**Hordeum vulgare A0A287HY50, Uncharacterized protein**

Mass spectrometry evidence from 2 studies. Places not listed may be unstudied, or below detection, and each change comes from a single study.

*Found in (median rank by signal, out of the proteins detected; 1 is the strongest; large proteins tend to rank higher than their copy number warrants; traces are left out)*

root  no. 710 of 1900 (1 study)
shoot  no. 840 of 1800 (1 study)
root tip  no. 1900 of 3900 (1 study)